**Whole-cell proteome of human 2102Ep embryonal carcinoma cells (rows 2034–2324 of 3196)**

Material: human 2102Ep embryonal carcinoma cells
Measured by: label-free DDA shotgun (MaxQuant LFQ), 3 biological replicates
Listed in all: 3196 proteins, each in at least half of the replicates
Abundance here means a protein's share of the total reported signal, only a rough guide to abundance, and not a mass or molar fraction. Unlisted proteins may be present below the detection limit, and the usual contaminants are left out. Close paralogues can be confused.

2034. THYN1 [Q9P016]	24 ppm
2035. ILKAP [Q9H0C8]	24 ppm
2036. STK24 [Q9Y6E0]	24 ppm
2037. RBM17 [Q96I25]	24 ppm
2038. AGO2 [Q9UKV8]	24 ppm
2039. WDR44 [Q5JSH3]	24 ppm
2040. NDUFB11 [Q9NX14]	24 ppm
2041. ENSA [O43768]	24 ppm
2042. RAB8A [P61006]	23 ppm
2043. PLSCR1 [O15162]	23 ppm
2044. PWP1 [Q13610]	23 ppm
2045. RDX [P35241]	23 ppm
2046. LUC7L [Q9NQ29]	23 ppm
2047. EIF2B4 [Q9UI10]	23 ppm
2048. TBC1D23 [Q9NUY8]	23 ppm
2049. RNMT [O43148]	23 ppm
2050. ATL2 [Q8NHH9]	23 ppm
2051. TM9SF1 [O15321]	23 ppm
2052. RRM domain-containing protein (M0QYT0)	23 ppm
2053. BPNT1 [O95861]	23 ppm
2054. RBPMS [Q93062]	23 ppm
2055. QKI [Q96PU8]	23 ppm
2056. NFYC [Q13952]	23 ppm
2057. TFCP2 [Q12800]	23 ppm
2058. CHMP5 [Q9NZZ3]	23 ppm
2059. SGSH [P51688]	23 ppm
2060. MRPL44 [Q9H9J2]	23 ppm
2061. SPTLC1 [O15269]	23 ppm
2062. MRPL16 [Q9NX20]	23 ppm
2063. UBXN7 [O94888]	23 ppm
2064. PICALM [Q13492]	23 ppm
2065. APPL1 [Q9UKG1]	23 ppm
2066. NUP37 [Q8NFH4]	23 ppm
2067. GMPR2 [Q9P2T1]	23 ppm
2068. SFXN3 [Q9BWM7]	23 ppm
2069. FGF2 [P09038]	23 ppm
2070. HYPK [Q9NX55]	23 ppm
2071. SMPD4 [Q9NXE4]	23 ppm
2072. HSDL2 [Q6YN16]	23 ppm
2073. DNAJC10 [Q8IXB1]	23 ppm
2074. PPP1R14B [Q96C90]	23 ppm
2075. MRPS23 [Q9Y3D9]	23 ppm
2076. MAVS [Q7Z434]	22 ppm
2077. DNAJC9 [Q8WXX5]	22 ppm
2078. MFGE8 [Q08431]	22 ppm
2079. MLF2 [Q15773]	22 ppm
2080. LIG3 [P49916]	22 ppm
2081. FLAD1 [Q8NFF5]	22 ppm
2082. PPIL4 [Q8WUA2]	22 ppm
2083. NUDT15 [Q9NV35]	22 ppm
2084. TOMM20 [Q15388]	22 ppm
2085. SIRT1 [Q96EB6]	22 ppm
2086. CDKN2AIPNL [Q96HQ2]	22 ppm
2087. VPS28 [Q9UK41]	22 ppm
2088. MRPL37 [Q9BZE1]	22 ppm
2089. SLC1A5 [Q15758]	22 ppm
2090. CTCF [P49711]	22 ppm
2091. PUM1 [Q14671]	22 ppm
2092. ITGA6 [P23229]	22 ppm
2093. MMGT1 [Q8N4V1]	22 ppm
2094. GALNT2 [Q10471]	22 ppm
2095. WASHC4 [Q2M389]	22 ppm
2096. RBPJ [Q06330]	22 ppm
2097. SLC6A6 [P31641]	22 ppm
2098. SEC61G [P60059]	22 ppm
2099. DRG2 [P55039]	22 ppm
2100. STX7 [O15400]	22 ppm
2101. TMEM109 [Q9BVC6]	22 ppm
2102. FDFT1 [P37268]	22 ppm
2103. HIKESHI [Q53FT3]	22 ppm
2104. AFDN [P55196]	22 ppm
2105. EXOSC2 [Q13868]	22 ppm
2106. NNMT [P40261]	22 ppm
2107. UBQLN2 [Q9UHD9]	22 ppm
2108. RRM2 [P31350]	22 ppm
2109. ERGIC3 [Q9Y282]	22 ppm
2110. ARL2 [P36404]	21 ppm
2111. SGPL1 [O95470]	21 ppm
2112. NUDT4 [Q9NZJ9]	21 ppm
2113. BDH2 [Q9BUT1]	21 ppm
2114. YTHDF3/YTHDF1 [Q7Z739]	21 ppm
2115. OSTF1 [Q92882]	21 ppm
2116. PRPF38A [Q8NAV1]	21 ppm
2117. POP1 [Q99575]	21 ppm
2118. POLA2 [Q14181]	21 ppm
2119. TPBG [Q13641]	21 ppm
2120. SNAP23 [O00161]	21 ppm
2121. PCYT1A [P49585]	21 ppm
2122. TSG101 [Q99816]	21 ppm
2123. PDPR [Q8NCN5]	21 ppm
2124. TRIP6 [Q15654]	21 ppm
2125. TMTC3 [Q6ZXV5]	21 ppm
2126. PML [P29590]	21 ppm
2127. RBP1 [P09455]	21 ppm
2128. TXLNG [Q9NUQ3]	21 ppm
2129. SPAG9 [O60271]	21 ppm
2130. AMPD2 [Q01433]	21 ppm
2131. FTO [Q9C0B1]	21 ppm
2132. PTGES2 [Q9H7Z7]	21 ppm
2133. MRPL45 [Q9BRJ2]	21 ppm
2134. RBM15 [Q96T37]	21 ppm
2135. MTHFD2 [P13995]	21 ppm
2136. RUFY1 [Q96T51]	21 ppm
2137. NDUFAF7 [Q7L592]	21 ppm
2138. ACAD9 [Q9H845]	21 ppm
2139. STRN3 [Q13033]	21 ppm
2140. CHMP1A [Q9HD42]	21 ppm
2141. UQCRQ [O14949]	21 ppm
2142. ABCD3 [P28288]	21 ppm
2143. AQR [O60306]	21 ppm
2144. HTATSF1 [O43719]	21 ppm
2145. GEMIN4 [P57678]	21 ppm
2146. SH3GLB1 [Q9Y371]	21 ppm
2147. UFM1 [P61960]	21 ppm
2148. GHITM [Q9H3K2]	21 ppm
2149. LSM1 [O15116]	21 ppm
2150. PRMT3 [O60678]	20 ppm
2151. ADAM10 [O14672]	20 ppm
2152. TBL1XR1/TBL1Y/TBL1X [Q9BZK7]	20 ppm
2153. CDK2 [P24941]	20 ppm
2154. ERVK-5 [Q9HDB9]	20 ppm
2155. DNAJC11 [Q9NVH1]	20 ppm
2156. SDAD1 [Q9NVU7]	20 ppm
2157. ARF6 [P62330]	20 ppm
2158. MICOS13 [Q5XKP0]	20 ppm
2159. RBPMS2 [Q6ZRY4]	20 ppm
2160. GMPPB [Q9Y5P6]	20 ppm
2161. NUFIP2 [Q7Z417]	20 ppm
2162. ICAM1 [P05362]	20 ppm
2163. TOMM6 [Q96B49]	20 ppm
2164. CNOT2 [Q9NZN8]	20 ppm
2165. DCAKD [Q8WVC6]	20 ppm
2166. MEMO1 [Q9Y316]	20 ppm
2167. RMDN1 [Q96DB5]	20 ppm
2168. PPP1R2/PPP1R2B [P41236]	20 ppm
2169. TOE1 [Q96GM8]	20 ppm
2170. VPS4A [Q9UN37]	20 ppm
2171. BABAM1 [Q9NWV8]	20 ppm
2172. UTP6 [Q9NYH9]	20 ppm
2173. LIMS1 [P48059]	20 ppm
2174. BCL2L13 [Q9BXK5]	20 ppm
2175. HLA-B [P01889]	20 ppm
2176. GAPVD1 [Q14C86]	20 ppm
2177. CAST [P20810]	20 ppm
2178. LSM5 [Q9Y4Y9]	20 ppm
2179. SLC12A2 [P55011]	20 ppm
2180. FIS1 [Q9Y3D6]	20 ppm
2181. FAM114A1 [Q8IWE2]	20 ppm
2182. VKORC1 [Q9BQB6]	20 ppm
2183. FAM120A [Q9NZB2]	20 ppm
2184. RCL1 [Q9Y2P8]	20 ppm
2185. RBM28 [Q9NW13]	20 ppm
2186. NRBP1 [Q9UHY1]	20 ppm
2187. ZMYM3 [Q14202]	20 ppm
2188. MRE11 [P49959]	20 ppm
2189. PITHD1 [Q9GZP4]	20 ppm
2190. PTMS [P20962]	20 ppm
2191. MRPS5 [P82675]	20 ppm
2192. DR1 [Q01658]	20 ppm
2193. NELFB [Q8WX92]	20 ppm
2194. DUSP3 [P51452]	20 ppm
2195. ZW10 [O43264]	20 ppm
2196. BABAM2 [Q9NXR7]	19 ppm
2197. GSK3B [P49841]	19 ppm
2198. TRMT1L [Q7Z2T5]	19 ppm
2199. SUN1 [O94901]	19 ppm
2200. TRIM24 [O15164]	19 ppm
2201. ATPAF1 [Q5TC12]	19 ppm
2202. POLR2J/POLR2J3/POLR2J2 [P52435]	19 ppm
2203. CYRIB [Q9NUQ9]	19 ppm
2204. DGKA [P23743]	19 ppm
2205. CNPY3 [Q9BT09]	19 ppm
2206. SMARCE1 [Q969G3]	19 ppm
2207. SARS2 [Q9NP81]	19 ppm
2208. KAT7 [O95251]	19 ppm
2209. SCAMP2 [O15127]	19 ppm
2210. TRAPPC3 [O43617]	19 ppm
2211. NSA2 [O95478]	19 ppm
2212. MRPL13 [Q9BYD1]	19 ppm
2213. GOLGA2 [Q08379]	19 ppm
2214. PPME1 [Q9Y570]	19 ppm
2215. FADD [Q13158]	19 ppm
2216. MAP2K3 [P46734]	19 ppm
2217. TMEM165 [Q9HC07]	19 ppm
2218. SRP19 [P09132]	19 ppm
2219. RELA [Q04206]	19 ppm
2220. GINS4 [Q9BRT9]	19 ppm
2221. OXA1L [Q15070]	19 ppm
2222. CERS2 [Q96G23]	19 ppm
2223. RAB9A [P51151]	19 ppm
2224. PLOD3 [O60568]	19 ppm
2225. STRN [O43815]	18 ppm
2226. ZFPL1 [O95159]	18 ppm
2227. PLCG1 [P19174]	18 ppm
2228. STXBP3 [O00186]	18 ppm
2229. AP3S1 [Q92572]	18 ppm
2230. DDX24 [Q9GZR7]	18 ppm
2231. MRPS35 [P82673]	18 ppm
2232. USP48 [Q86UV5]	18 ppm
2233. CMBL [Q96DG6]	18 ppm
2234. NDUFS7 [O75251]	18 ppm
2235. MRPL19 [P49406]	18 ppm
2236. APOO [Q9BUR5]	18 ppm
2237. PIR [O00625]	18 ppm
2238. SLC29A1 [Q99808]	18 ppm
2239. TRAM1 [Q15629]	18 ppm
2240. KRR1 [Q13601]	18 ppm
2241. WDR33 [Q9C0J8]	18 ppm
2242. NUP188 [Q5SRE5]	18 ppm
2243. COMMD8 [Q9NX08]	18 ppm
2244. LRWD1 [Q9UFC0]	18 ppm
2245. MRPS30 [Q9NP92]	18 ppm
2246. TMED1 [Q13445]	18 ppm
2247. PAK1IP1 [Q9NWT1]	18 ppm
2248. ALPG/ALPP [P10696]	18 ppm
2249. NT5DC1 [Q5TFE4]	18 ppm
2250. ZNF638 [Q14966]	18 ppm
2251. PUS1 [Q9Y606]	18 ppm
2252. SUCLG2 [Q96I99]	18 ppm
2253. PDCD2L [Q9BRP1]	18 ppm
2254. UFC1 [Q9Y3C8]	18 ppm
2255. LIMA1 [Q9UHB6]	18 ppm
2256. ALAD [P13716]	18 ppm
2257. BICD1 [Q96G01]	18 ppm
2258. FBLIM1 [Q8WUP2]	18 ppm
2259. HMBS [P08397]	18 ppm
2260. CTR9 [Q6PD62]	18 ppm
2261. MYO18A [Q92614]	18 ppm
2262. DNM3 [Q9UQ16]	18 ppm
2263. DCPS [Q96C86]	18 ppm
2264. DPH2 [Q9BQC3]	18 ppm
2265. RAB3B [P20337]	17 ppm
2266. PPP4R3A [Q6IN85]	17 ppm
2267. NDUFA2 [O43678]	17 ppm
2268. ESF1 [Q9H501]	17 ppm
2269. GSPT2 [Q8IYD1]	17 ppm
2270. LARS2 [Q15031]	17 ppm
2271. GUK1 [Q16774]	17 ppm
2272. ROCK1 [Q13464]	17 ppm
2273. PDCD4 [Q53EL6]	17 ppm
2274. MRPL50 [Q8N5N7]	17 ppm
2275. MMP3 [P08254]	17 ppm
2276. SH3PXD2B [A1X283]	17 ppm
2277. ZC3H4 [Q9UPT8]	17 ppm
2278. UTP25 [Q68CQ4]	17 ppm
2279. UTP18 [Q9Y5J1]	17 ppm
2280. TNC [P24821]	17 ppm
2281. PRIM1 [P49642]	17 ppm
2282. GLRX5 [Q86SX6]	17 ppm
2283. ATP13A1 [Q9HD20]	17 ppm
2284. LMF2 [Q9BU23]	17 ppm
2285. MAPK3 [P27361]	17 ppm
2286. PTPN23 [Q9H3S7]	17 ppm
2287. NECAP2 [Q9NVZ3]	17 ppm
2288. WDR46 [O15213]	17 ppm
2289. WASHC5 [Q12768]	17 ppm
2290. ABHD11 [Q8NFV4]	17 ppm
2291. ADPGK [Q9BRR6]	17 ppm
2292. SIGMAR1 [Q99720]	17 ppm
2293. MCRIP1 [C9JLW8]	17 ppm
2294. NDRG1 [Q92597]	17 ppm
2295. PRPF38B [Q5VTL8]	17 ppm
2296. TOM1 [O60784]	17 ppm
2297. RPL26L1 [Q9UNX3]	17 ppm
2298. OS9 [Q13438]	17 ppm
2299. QRICH1 [Q2TAL8]	17 ppm
2300. RHEB [Q15382]	17 ppm
2301. NDUFA3 [O95167]	17 ppm
2302. STAM [Q92783]	17 ppm
2303. ZNF483 [Q8TF39]	17 ppm
2304. MRPL54 [Q6P161]	17 ppm
2305. ITSN1 [Q15811]	17 ppm
2306. TRIM33 [Q9UPN9]	17 ppm
2307. MPHOSPH10 [O00566]	17 ppm
2308. NUP214 [P35658]	17 ppm
2309. POLR1A [O95602]	17 ppm
2310. NCAPG [Q9BPX3]	17 ppm
2311. UBE2T [Q9NPD8]	17 ppm
2312. GTPBP1 [O00178]	16 ppm
2313. DRAP1 [Q14919]	16 ppm
2314. POLA1 [P09884]	16 ppm
2315. NELFCD [Q8IXH7]	16 ppm
2316. NIT1 [Q86X76]	16 ppm
2317. SUPV3L1 [Q8IYB8]	16 ppm
2318. ATP5F1D [P30049]	16 ppm
2319. FAH [P16930]	16 ppm
2320. LAMTOR2 [Q9Y2Q5]	16 ppm
2321. CCNB1 [P14635]	16 ppm
2322. NVL [O15381]	16 ppm
2323. IPO11 [Q9UI26]	16 ppm
2324. ZNF428 [Q96B54]	16 ppm